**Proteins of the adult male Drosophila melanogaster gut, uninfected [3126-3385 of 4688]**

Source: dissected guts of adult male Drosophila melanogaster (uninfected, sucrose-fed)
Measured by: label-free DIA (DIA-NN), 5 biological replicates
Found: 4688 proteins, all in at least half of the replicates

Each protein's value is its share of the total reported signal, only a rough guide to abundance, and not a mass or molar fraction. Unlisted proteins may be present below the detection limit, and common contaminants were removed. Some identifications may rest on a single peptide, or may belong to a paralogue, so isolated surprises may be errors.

| rank | symbol | accession | description | abundance (ppm) |
| --- | --- | --- | --- | --- |
| 3126 | mRpL42 | Q7K0A0 | Mitochondrial ribosomal protein L42, isoform A | 22 |
| 3127 | Tgt | Q9VPY8 | Queuine tRNA-ribosyltransferase catalytic subunit | 22 |
| 3128 | Septin2 | P54359 | Septin-2 | 22 |
| 3129 | GlyT | Q9W1J0 | Transporter | 22 |
| 3130 | Dmel\CG9667 | Q9VHV6 | RE31520p | 22 |
| 3131 | EloB | O44226 | Elongin B | 22 |
| 3132 | cup | Q9VMA3 | Protein cup | 22 |
| 3133 | boca | Q8T9B6 | LDLR chaperone boca | 22 |
| 3134 | CG5412 | Q9VDL1 | Esterase CG5412 | 22 |
| 3135 | gammaSnap1 | Q9U6R9 | Gamma-soluble NSF attachment protein | 22 |
| 3136 | thetaTry | P42278 | Trypsin theta | 22 |
| 3137 | Unc50 | Q9VHN5 | Protein unc-50 homolog | 22 |
| 3138 | Cnot4 | M9PB92 | CCR4-NOT transcription complex subunit 4, isoform K | 22 |
| 3139 | cg9143 | Q6NQY9 | RNA helicase | 22 |
| 3140 | car | Q9Y1I2 | Vacuolar protein sorting-associated protein 33A | 22 |
| 3141 | Dmel\CG10194 | Q9VIV6 | GH04973p | 22 |
| 3142 | bol | Q24207 | Protein boule | 22 |
| 3143 | Takl2 | Q9VCV0 | Mitogen-activated protein kinase kinase kinase | 22 |
| 3144 | Spn | M9NFI9 | Spinophilin, isoform J | 22 |
| 3145 | l(1)G0004 | Q9VR89 | RNA-binding protein pno1 | 22 |
| 3146 | smid | Q9VS62 | Smallminded, isoform A | 22 |
| 3147 | GMF | Q9VJL6 | Glia maturation factor | 21 |
| 3148 | Dcp-1 | O02002 | Caspase-1 | 21 |
| 3149 | Q9VU21 | Q9VU21 | Uncharacterized protein | 21 |
| 3150 | CG8154 | M9PF57 | Uncharacterized protein, isoform M | 21 |
| 3151 | shep | Q8MSV2 | Protein alan shepard | 21 |
| 3152 | Rbsn-5 | Q9VLS5 | LD29542p | 21 |
| 3153 | PEK | Q9NIV1 | Eukaryotic translation initiation factor 2-alpha kinase | 21 |
| 3154 | Pdpr | Q9W4K8 | FI22513p1 | 21 |
| 3155 | rb | Q9W4K1 | AP-3 complex subunit beta | 21 |
| 3156 | Dmel\CG13324 | A1Z979 | Salivary secreted peptide | 21 |
| 3157 | Upf2 | Q9W3L1 | RE04053p | 21 |
| 3158 | Nha2 | A0A0B4K6G5 | Na[+]/H[+] hydrogen antiporter 2, isoform B | 21 |
| 3159 | Dmel\CG3862 | Q9VPU0 | RCC1-like domain-containing protein | 21 |
| 3160 | DmCG9981 | Q9VXG6 | Phospholipid-transporting ATPase | 21 |
| 3161 | Mrp4 | Q9VGM1 | Multidrug resistance protein 4 | 21 |
| 3162 | C1GalTA | Q7K237 | Glycoprotein-N-acetylgalactosamine 3-beta-galactosyltransferase 1 | 21 |
| 3163 | Dmel\CG5805 | Q9VC40 | GH22160p | 21 |
| 3164 | Ufsp2 | Q9VUR0 | Probable Ufm1-specific protease 2 | 21 |
| 3165 | Slimp | Q95T19 | Serine--tRNA synthetase-like protein Slimp | 21 |
| 3166 | Dmel\CG7791 | A1Z6H6 | Peptidase_M3 domain-containing protein | 21 |
| 3167 | Porin2 | Q9VKP2 | GH26960p | 21 |
| 3168 | Dmel\CG8298 | Q7JY99 | Glycerol kinase | 21 |
| 3169 | alpha-Est10 | A0A0B4K6L1 | Carboxylic ester hydrolase | 21 |
| 3170 | Vps39 | Q9VEA2 | Vacuolar protein sorting-associated protein 39 homolog | 21 |
| 3171 | Timmdc1 | P81928 | Complex I assembly factor TIMMDC1, mitochondrial | 21 |
| 3172 | BcDNA:LD22339 | Q9VMB3 | 5'-deoxynucleotidase HDDC2 | 21 |
| 3173 | Dmel\CG9344 | Q9W2P5 | U6 snRNA-associated Sm-like protein LSm6 | 21 |
| 3174 | Bmcp | Q7K566 | Mitochondrial uncoupling protein Bmcp | 21 |
| 3175 | Qsox3 | Q9VD62 | Sulfhydryl oxidase | 21 |
| 3176 | BcDNA:GH19585 | Q7JWR4 | GH19585p | 21 |
| 3177 | Dmel\CG5149 | Q9VM22 | MTOR-associated protein MEAK7 | 21 |
| 3178 | Dmel\CG8353 | Q9VLR2 | Cytidine deaminase | 21 |
| 3179 | RpS19b | Q7KS38 | Small ribosomal subunit protein eS19B | 21 |
| 3180 | Sec20 | Q9VNI9 | IP18173p | 21 |
| 3181 | norpA | P13217 | 1-phosphatidylinositol 4,5-bisphosphate phosphodiesterase | 21 |
| 3182 | Dmel\CG4592 | Q9VL66 | Enoyl-CoA delta isomerase 1, mitochondrial | 21 |
| 3183 | Irk3 | B7YZX2 | Inwardly rectifying potassium channel 3, isoform D | 21 |
| 3184 | tho2 | E2QCS8 | THO complex subunit 2 | 21 |
| 3185 | pds5 | A1Z8S6 | Precocious dissociation of sisters 5, isoform A | 21 |
| 3186 | Grx5 | Q8SXQ5 | Glutaredoxin-related protein 5, mitochondrial | 21 |
| 3187 | Dmel\CG18304 | M9PCE3 | Uncharacterized protein, isoform D | 21 |
| 3188 | Vav | Q9NHV9 | Protein vav | 21 |
| 3189 | Ube4B | Q9VK44 | Ubiquitin conjugation factor E4 B | 21 |
| 3190 | Dmel\CG43394 | M9PCI1 | Uncharacterized protein, isoform B | 21 |
| 3191 | iPLA2-VIA | Q7KUD4 | Phospholipase A(2) | 21 |
| 3192 | CSN4 | Q9V345 | COP9 signalosome complex subunit 4 | 21 |
| 3193 | Ser8 | Q4V3S6 | trypsin | 21 |
| 3194 | osa | Q8IN94 | Trithorax group protein osa | 21 |
| 3195 | Sodh-2 | O96299 | Sorbitol dehydrogenase | 21 |
| 3196 | RhoGAPp190 | Q9VX32 | Rho GTPase-activating protein 190 | 21 |
| 3197 | Bdbt | Q9VDE4 | Protein Bride of doubletime | 21 |
| 3198 | Dmel\CG17475 | Q9VEM8 | Uncharacterized protein, isoform A | 21 |
| 3199 | Ppt1 | Q9W3C7 | Palmitoyl-protein thioesterase 1 | 21 |
| 3200 | mRpL32 | Q9V9Z1 | Large ribosomal subunit protein bL32m | 21 |
| 3201 | NKCC | Q9VNC7 | GH09711p | 21 |
| 3202 | CSN1b | Q9VVU5 | COP9 signalosome complex subunit 1b | 21 |
| 3203 | Dmel\CG31676 | Q9VII5 | Protein quiver | 21 |
| 3204 | Dmel\CG7632 | Q9VP50 | SD17025p | 20 |
| 3205 | Polr2K | Q6IGE3 | DNA-directed RNA polymerases I, II, and III subunit RPABC4 | 20 |
| 3206 | Dmel\CG30047 | Q058X1 | FXNA-like protease | 20 |
| 3207 | S-Lap5 | A1Z9G3 | Cytosol aminopeptidase | 20 |
| 3208 | Suv3 | Q9VN03 | ATP-dependent RNA helicase SUV3 homolog, mitochondrial | 20 |
| 3209 | Dmel\CG42672 | Q9W2I0 | Ankyrin repeat-rich membrane spanning, isoform P | 20 |
| 3210 | Rim2 | Q9VQ37 | Mitochondrial carrier protein Rim2 | 20 |
| 3211 | Nepl11 | Q9VN01 | GH23891p | 20 |
| 3212 | Dmel\CG6052 | Q9VVJ9 | ABC transporter domain-containing protein | 20 |
| 3213 | Dmel\CG17715 | Q8SYF7 | LP09246p | 20 |
| 3214 | Sph242 | Q95RS6 | Phenoloxidase-activating factor 2 | 20 |
| 3215 | RanBPM | Q4Z8K6 | Ran-binding proteins 9/10 homolog | 20 |
| 3216 | fok | Q8MYU0 | Fledgling of Klp38B, isoform A | 20 |
| 3217 | Ubc7 | Q9VXE8 | Ubiquitin-conjugating enzyme E2 G2 | 20 |
| 3218 | Dmel\CG3511 | Q960Q8 | peptidylprolyl isomerase | 20 |
| 3219 | Dmel\CG10337 | Q9VIU0 | Ascorbate ferrireductase (transmembrane) | 20 |
| 3220 | Dmel\CG10916 | Q7K1R6 | LD46221p | 20 |
| 3221 | Ipk2 | Q9VPR6 | Kinase | 20 |
| 3222 | Rb97D | Q02926 | Ribonucleoprotein RB97D | 20 |
| 3223 | Acsx3 | Q9VDU1 | Acyl-CoA synthetase X3 | 20 |
| 3224 | alc | A1Z7Q8 | Alicorn, isoform A | 20 |
| 3225 | Dmel\CG18259 | Q9VWQ6 | FI13061p | 20 |
| 3226 | Dmel\CG42353 | Q9VXJ7 | GH03748p1 | 20 |
| 3227 | EG:100G10.1 | O76861 | EG:100G10.1 protein | 20 |
| 3228 | CG8054 | Q961H2 | GH23453p | 20 |
| 3229 | Ranbp21 | Q9VWE7 | LD26789p | 20 |
| 3230 | Polr2C | O97183 | DNA-directed RNA polymerase II subunit RPB3 | 20 |
| 3231 | Trl | Q08605 | Transcription activator GAGA | 20 |
| 3232 | mahj | Q9W2F2 | Protein mahjong | 20 |
| 3233 | Abi | A0A0B4K774 | Abelson interacting protein, isoform D | 20 |
| 3234 | Sin3A | A0A0B4K765 | Sin3A, isoform G | 20 |
| 3235 | Rsf1 | Q24491 | RNA-binding protein Rsf1 | 20 |
| 3236 | CG18490 | X2JGK1 | Uncharacterized protein, isoform K | 20 |
| 3237 | 4E-T | Q8IH18 | Eukaryotic translation initiation factor 4E transporter | 20 |
| 3238 | Gos28 | Q9VE50 | Golgi SNAP receptor complex member 1 | 20 |
| 3239 | Elp1 | Q9VGK7 | Elongator complex protein 1 | 20 |
| 3240 | MESK2 | Q9GU50 | GH09802p | 20 |
| 3241 | GCC88 | Q9VGR1 | GRIP and coiled-coil domain containing 88 kDa | 20 |
| 3242 | Pex6 | A1Z8D1 | Peroxin 6, isoform D | 20 |
| 3243 | Paip1 | Q7K581 | SD01637p | 20 |
| 3244 | Npc2g | Q9VA42 | Niemann-Pick type C-2g, isoform A | 20 |
| 3245 | CG12258 | Q9VF83 | LD33178p | 20 |
| 3246 | Tmem70 | Q95SS8 | Transmembrane protein 70 homolog, mitochondrial | 20 |
| 3247 | CG9853 | Q9VN19 | Golgi to ER traffic protein 4 homolog | 20 |
| 3248 | salt | Q9V9U2 | FI19428p1 | 20 |
| 3249 | Dmel\CG10514 | Q9VBT6 | LP23833p | 20 |
| 3250 | Dmel\CG34150 | Q0KI15 | Complex III assembly factor LYRM7 | 20 |
| 3251 | Vps16A | Q9VHG1 | Vacuolar protein sorting-associated protein 16 homolog | 20 |
| 3252 | Oadh | Q9VA02 | Probable 2-oxoadipate dehydrogenase complex component E1 homolog | 20 |
| 3253 | Aatf | Q9VM95 | Protein Aatf | 20 |
| 3254 | l(3)72Dn | M9PFG1 | Lethal (3) 72Dn, isoform B | 20 |
| 3255 | AnxB11 | Q9VXG4 | Annexin B11 | 20 |
| 3256 | Sym | Q8MSU4 | Symplekin | 20 |
| 3257 | mRpL18 | Q7JVK1 | Large ribosomal subunit protein uL18m | 20 |
| 3258 | Dmel\CG1105 | Q9VI53 | LD44267p | 20 |
| 3259 | LP06294.5prime | Q9W3W9 | LP17136p | 20 |
| 3260 | Dmel\CG11710 | Q9VRA1 | Uncharacterized protein, isoform B | 20 |
| 3261 | Larp4B | Q9I7T7 | La-related protein Larp4B | 20 |
| 3262 | Sfp87B | B4ZJA7 | GEO13347p1 | 20 |
| 3263 | Cka | D3DML3 | Connector of kinase to AP-1, isoform E | 20 |
| 3264 | CG5329 | Q9VEL5 | Uncharacterized protein | 20 |
| 3265 | Chpf | Q9VYH2 | Hexosyltransferase | 19 |
| 3266 | Nup153 | Q9VXE6 | Nuclear pore complex protein Nup153 | 19 |
| 3267 | Dmel\CG3662 | Q9VPT9 | Integral membrane protein 2 | 19 |
| 3268 | CG3224 | Q9W3Y0 | Zinc finger protein 593 homolog | 19 |
| 3269 | Dmel\CG9896 | Q9W1W4 | RE45066p | 19 |
| 3270 | Rtn4ip1 | Q8IPZ3 | NAD(P)H oxidoreductase RTN4IP1, mitochondrial | 19 |
| 3271 | Mtmr6 | Q8MLR7 | Phosphatidylinositol-3-phosphate phosphatase | 19 |
| 3272 | su(f) | P25991 | Protein suppressor of forked | 19 |
| 3273 | CG12167 | A0A0B4KF34 | Uncharacterized protein, isoform D | 19 |
| 3274 | TyrRS-m | Q9W107 | Tyrosine--tRNA ligase, mitochondrial | 19 |
| 3275 | Dmel\CG7519 | Q9VP29 | RE39629p | 19 |
| 3276 | Dmel\CG12693 | Q9W4L0 | Uncharacterized protein | 19 |
| 3277 | Tim22 | Q8IN78 | Mitochondrial import inner membrane translocase subunit Tim22 | 19 |
| 3278 | fab1 | O96838 | Putative 1-phosphatidylinositol 3-phosphate 5-kinase | 19 |
| 3279 | CG12604 | Q9VZN0 | Uncharacterized protein, isoform D | 19 |
| 3280 | Jra | P18289 | Transcription factor Jra | 19 |
| 3281 | pit | Q9VD51 | Probable ATP-dependent RNA helicase pitchoune | 19 |
| 3282 | CG9416-PA | Q8MT48 | FXNA-like protease | 19 |
| 3283 | AQP | Q7KY01 | Aquaporin | 19 |
| 3284 | Kcmf1 | Q95RX5 | E3 ubiquitin-protein ligase Kcmf1 | 19 |
| 3285 | Epg5 | Q9VE34 | Ectopic P granules protein 5 homolog | 19 |
| 3286 | Cog8 | Q9VKH0 | Conserved oligomeric Golgi complex subunit 8 | 19 |
| 3287 | BcDNA:SD10385 | M9PEZ6 | Solute carrier family 66 member 2 | 19 |
| 3288 | CG6994 | Q8SY39 | ATP-dependent RNA helicase | 19 |
| 3289 | Smg5 | Q9V414 | LD36341p | 19 |
| 3290 | HBS1 | Q9W074 | Protein HBS1 | 19 |
| 3291 | Mal-A5 | Q5U124 | Alpha-glucosidase | 19 |
| 3292 | Dmel\CG8460 | Q9VLS0 | Chitinase domain-containing protein 1 | 19 |
| 3293 | GluRS-m | Q9VV59 | Probable glutamate--tRNA ligase, mitochondrial | 19 |
| 3294 | fws | Q9VJD3 | Conserved oligomeric Golgi complex subunit 5 | 19 |
| 3295 | ADD1 | A1Z8R2 | ADD domain-containing protein 1, isoform A | 19 |
| 3296 | Smr | M9PGZ8 | Smrter, isoform G | 19 |
| 3297 | Mbs | M9NEB2 | Myosin binding subunit, isoform O | 19 |
| 3298 | Dmel\CG16898 | A1ZBR1 | FI06026p | 19 |
| 3299 | Ugt303A1 | Q9VGS7 | UDP-glucuronosyltransferase | 19 |
| 3300 | gfzf | Q6NP69 | GST-containing FLYWCH zinc-finger protein | 19 |
| 3301 | Dmel\CG6984 | Q7K1C3 | Enoyl-CoA hydratase domain-containing protein 3, mitochondrial | 19 |
| 3302 | Dmel\CG14205 | Q9VWG4 | NRF domain-containing protein | 19 |
| 3303 | hyx | Q9VHI1 | Hyrax | 19 |
| 3304 | Dmel\CG12121 | Q9W366 | RE59932p | 19 |
| 3305 | Zmynd10 | Q9VU41 | Zinc finger MYND domain-containing protein 10 homolog | 19 |
| 3306 | ND-MNLL | Q9W3N7 | NADH dehydrogenase [ubiquinone] 1 beta subcomplex subunit 1 | 19 |
| 3307 | CG4666 | Q9W440 | Protein THEM6 | 19 |
| 3308 | Dmel\CG4887 | Q9VPY4 | FI21118p1 | 19 |
| 3309 | Dmel\CG1513 | A1Z814 | Oxysterol-binding protein | 19 |
| 3310 | syd | Q9GQF1 | JNK-interacting protein 3 | 19 |
| 3311 | Tbc1d15-17 | Q9VPL5 | TBC1 domain family member 15 | 19 |
| 3312 | Lk6 | Q9VGI4 | non-specific serine/threonine protein kinase | 19 |
| 3313 | CG17022 | Q9VLB4 | Uncharacterized protein | 19 |
| 3314 | Dmel\CG9799 | Q9VFV8 | WD repeat-containing protein 55 homolog | 19 |
| 3315 | UbcE2M | Q9VSF3 | Nedd8-conjugating enzyme UbcE2M | 19 |
| 3316 | qtc | Q9VMU5 | Protein quick-to-court | 19 |
| 3317 | Oatp58Db | Q9W270 | Solute carrier organic anion transporter family member | 19 |
| 3318 | Taf4 | P47825 | Transcription initiation factor TFIID subunit 4 | 19 |
| 3319 | Dmel\CG14219 | Q9VWG5 | NRF domain-containing protein | 19 |
| 3320 | Enoph | Q9VN95 | Enolase-phosphatase E1 | 19 |
| 3321 | anon-WO0140519.33 | B7Z0M7 | Uncharacterized protein, isoform E | 19 |
| 3322 | vas/bel | P09052 | ATP-dependent RNA helicase vasa | 19 |
| 3323 | Fdx2 | Q8SZA8 | Adrenodoxin-like protein 2, mitochondrial | 19 |
| 3324 | Dmtn | E1JJ71 | Dementin, isoform H | 19 |
| 3325 | SLIRP2 | Q9VHP3 | GEO11133p1 | 19 |
| 3326 | Elmod | Q9VI65 | LD01482p | 19 |
| 3327 | CG2691 | Q9VYA7 | RRP12-like protein | 19 |
| 3328 | ric8a | Q9W358 | Chaperone Ric-8 | 19 |
| 3329 | rdgBbeta | Q9U9P7 | Cytoplasmic phosphatidylinositol transfer protein 1 | 19 |
| 3330 | wds | Q9V3J8 | Protein will die slowly | 19 |
| 3331 | Dmel\CG12576 | Q9VR57 | RE18169p | 19 |
| 3332 | hrm | Q7JWI7 | Hermes, isoform A | 19 |
| 3333 | Coq6 | Q9VMQ5 | Ubiquinone biosynthesis monooxygenase COQ6, mitochondrial | 19 |
| 3334 | Pp4-19C | O76932 | Serine/threonine-protein phosphatase 4 catalytic subunit | 19 |
| 3335 | CG4196 | E1JIL1 | Uncharacterized protein, isoform D | 18 |
| 3336 | Rrp45 | Q8T4A9 | Exosome complex component RRP45 | 18 |
| 3337 | Polr1B | P20028 | DNA-directed RNA polymerase I subunit RPA2 | 18 |
| 3338 | Dmel\CG11180 | A1ZBW6 | Uncharacterized protein, isoform A | 18 |
| 3339 | Dmel\CG7943 | Q7K483 | SD08549p | 18 |
| 3340 | HSP20 | Q9VYT5 | NudC domain-containing protein 1 | 18 |
| 3341 | CG15612 | A1ZAQ3 | Uncharacterized protein, isoform B | 18 |
| 3342 | Psn | O02194 | Presenilin homolog | 18 |
| 3343 | Dmel\CG5131 | Q9VJD0 | Mitochondrial inner membrane protease ATP23 | 18 |
| 3344 | Odj | Q9VEF0 | LD33778p | 18 |
| 3345 | PIG-G | A1Z705 | GPI ethanolamine phosphate transferase 2 | 18 |
| 3346 | dsh | P51140 | Segment polarity protein dishevelled | 18 |
| 3347 | Dmel\CG6218 | Q9VF86 | N-acetyl-D-glucosamine kinase | 18 |
| 3348 | Sec71 | Q9VJW1 | LD29171p | 18 |
| 3349 | Septin1 | P42207 | Septin-1 | 18 |
| 3350 | CG5707-RA | D5SHT6 | MIP21537p | 18 |
| 3351 | Lsp1beta/Lsp1gamma | P11996 | Larval serum protein 1 beta chain | 18 |
| 3352 | Dmel\CG17219 | Q9VQK8 | Histidine protein methyltransferase 1 homolog | 18 |
| 3353 | Hacd2 | Q9VJX8 | Very-long-chain (3R)-3-hydroxyacyl-CoA dehydratase | 18 |
| 3354 | CG9798 | Q95T98 | Elongation of very long chain fatty acids protein | 18 |
| 3355 | Gpkow | Q9VES0 | FI23980p1 | 18 |
| 3356 | Not3 | Q7K126 | CCR4-NOT transcription complex subunit 3, isoform A | 18 |
| 3357 | Pgant7 | Q8MV48 | N-acetylgalactosaminyltransferase 7 | 18 |
| 3358 | TBCD | Q9VQ78 | Tubulin-specific chaperone D | 18 |
| 3359 | MagR | Q8T3X9 | Iron-sulfur cluster assembly 1 homolog, mitochondrial | 18 |
| 3360 | Mob4 | Q7K0E3 | MOB kinase activator-like 4 | 18 |
| 3361 | mex1 | P23487 | Protein midgut expression 1 | 18 |
| 3362 | Dmc1 | Q0E9B5 | Uncharacterized protein, isoform A | 18 |
| 3363 | Dmel\CG34132 | Q0E8V7 | Mitochondrial import inner membrane translocase subunit | 18 |
| 3364 | sigmar | Q7KVH9 | Protein salivary glands marred | 18 |
| 3365 | Vps28 | Q9V359 | Vacuolar protein sorting-associated protein 28 homolog | 18 |
| 3366 | Ptpmeg2 | Q9W323 | Tyrosine-protein phosphatase non-receptor type 9 | 18 |
| 3367 | Polr1E | Q9VE94 | LD14127p | 18 |
| 3368 | fidipidine | A1ZAC7 | Coiled-coil domain-containing protein 93 | 18 |
| 3369 | CG7083 | Q9VSH9 | PHAF1 protein CG7083 | 18 |
| 3370 | RpL37-2 | Q9W1U6 | Large ribosomal subunit protein L37-2 | 18 |
| 3371 | Phf5a | Q9VMC8 | PHD finger-like domain-containing protein 5A | 18 |
| 3372 | EMC8-9 | Q9W1Y1 | ER membrane protein complex subunit 8/9 homolog | 18 |
| 3373 | Upf1 | Q9VYS3 | Regulator of nonsense transcripts 1 homolog | 18 |
| 3374 | LTV1 | Q7KN79 | Protein LTV1 homolog | 18 |
| 3375 | ogre | P27716 | Innexin inx1 | 18 |
| 3376 | RNaseZ | Q8MKW7 | Ribonuclease Z, mitochondrial | 18 |
| 3377 | exd | P40427 | Homeobox protein extradenticle | 18 |
| 3378 | TBCB | A1ZBM2 | Tubulin-binding cofactor B | 18 |
| 3379 | Usp39 | Q9VWP1 | Ubiquitin carboxyl-terminal hydrolase 39 | 18 |
| 3380 | Tsp42Ea | Q7K1I4 | Tetraspanin | 18 |
| 3381 | Dmel\CG1943 | Q9VI56 | Microtubule-associated protein Jupiter | 18 |
| 3382 | LP05416 | Q9V3U5 | CG7916 protein | 18 |
| 3383 | Cyp4p2 | Q9V557 | Probable cytochrome P450 4p2 | 18 |
| 3384 | MFS3 | Q9VPX2 | Major facilitator superfamily transporter 3 | 18 |
| 3385 | Dmel\CG8435 | Q7JVH0 | Splicing factor YJU2 | 18 |